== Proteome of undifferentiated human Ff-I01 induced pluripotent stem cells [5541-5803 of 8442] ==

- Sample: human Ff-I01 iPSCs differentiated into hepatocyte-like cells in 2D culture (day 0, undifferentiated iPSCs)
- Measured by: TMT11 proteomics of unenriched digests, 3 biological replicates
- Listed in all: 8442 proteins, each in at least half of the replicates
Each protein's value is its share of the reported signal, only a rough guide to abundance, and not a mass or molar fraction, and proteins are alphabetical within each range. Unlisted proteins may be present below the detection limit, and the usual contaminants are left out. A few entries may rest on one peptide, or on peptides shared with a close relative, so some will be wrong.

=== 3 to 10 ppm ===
- ABCD4
- ABHD14B
- ACSL5
- ACTR8
- ACVR1B
- AES
- AFAP1
- AFG1L
- AGPAT1
- AHCYL2
- AHDC1
- AKR1C3
- ALG8
- ANGPTL2
- ANKRD13A
- ANKRD40
- APBB2
- APOBEC3F
- ARAP3
- ARHGAP18
- ARHGAP19
- ARHGAP39
- ARHGEF12
- ASGR1
- ATG9A
- ATRIP
- B3GLCT
- BACH1
- BANP
- BET1
- BIRC2
- BROX
- BTBD2
- BUB1
- C18orf32
- C1orf174
- C2orf69
- C3
- CADM4
- CAMKK2
- CAPN7
- CAVIN1
- CCDC53
- CCDC91
- CCN2
- CCNA2
- CCNT1
- CD63
- CDC42EP3
- CDK17
- CDK8
- CDR2
- CENPM
- CEP290
- CEP41
- CEP76
- CETN3
- CHD3
- CINP
- CIR1
- CLCN7
- CLDN3
- CLK2
- CLSTN3
- CNTRL
- COMMD7
- COX19
- CTTNBP2
- DDHD1
- DENND2B
- DHRS13
- DHX32
- DNAL1
- DPP7
- DUSP11
- DYNC2I2
- DYNC2LI1
- EEF1A2
- EMC10
- EPN3
- FAM118A
- FAM193A
- FBXL20
- FBXO38
- FBXW11
- FGD5
- FIGNL2
- FKBP1B
- FLRT2
- FOLR1
- GLTP
- GON7
- GPD1
- GPS2
- GSDME
- GTPBP2
- HAUS7
- HEATR5A
- HEMK2
- HERC1
- HLA-DRB1
- HMG20B
- HOMEZ
- HUS1
- IGFBP3
- ING1
- INO80E
- INTS15
- ITFG1
- JAK1
- JARID2
- JUND
- KDM2B
- KMT2C
- L3MBTL2
- LIMD2
- LIMK2
- LNP
- LPCAT4
- LRIG2
- LRRC41
- LYRM4
- MALT1
- MAOA
- MARVELD2
- MCRS1
- MEF2D
- MEX3C
- MFAP2
- MIEF2
- MKL1
- MOCS1
- MRGBP
- MRPL52
- MTARC2
- MTG2
- MUL1
- MUM1
- NAA30
- NADSYN1
- NAV2
- NDRG4
- NDUFB2
- NEDD4
- NEK7
- NIBAN1
- NME2
- NOCT
- NOL12
- NRDE2
- NUDT19
- OSBPL10
- PAAT
- PABIR1
- PAFAH2
- PBX1
- PCBP4
- PDLIM4
- PFKFB3
- PHC2
- PHKA2
- PHKG2
- PIGU
- PIPSL
- PKD2
- PLEKHA1
- PLXNA2
- PNPLA8
- POGK
- POLR1H
- PPM1L
- PRKACB
- PROSER1
- PTRH1
- PTTG1IP
- PXYLP1
- PYGO2
- Q5HYZ1
- RAB11A
- RAB19
- RASSF8
- RBFA
- RBMS2
- RFT1
- RHOBTB3
- RMI1
- RNF11
- RPL36A-HNRNPH2
- RPL37
- RPP25L
- RXRB
- SAMD1
- SAT2
- SBF1
- SDK2
- SEL1L
- SERAC1
- SETD1B
- SFXN5
- SH3BGR
- SHARPIN
- SHISA2
- SIRT2
- SLC9A8
- SMAP2
- SNX29
- SPG21
- SRXN1
- STIM1
- STON2
- STX10
- STX2
- STYX
- SUFU
- SYNGR2
- SZRD1
- TAF9B
- TASOR2
- TBC1D22A
- TBC1D24
- TECPR2
- TEFM
- TERF1
- TIMM17A
- TMEM135
- TMEM181
- TMEM222
- TMEM63B
- TMEM87B
- TPST1
- TRAPPC10
- TRAPPC13
- TRMT61A
- TSC22D1
- TSPYL5
- TTC21B
- TTF1
- TUSC2
- UBE2J2
- UGGT2
- UGT2B15
- UNK
- UQCC3
- UQCR11
- VCAM1
- VMA22
- VPS37A
- WDR20
- WDR24
- WDR62
- WDR7
- XPO6
- XYLT2
- ZCCHC24
- ZCCHC9
- ZDHHC5
- ZFAND1
- ZFP36L2
- ZIC2
- ZNF48
- ZNF519
- ZNF644
- ZNF706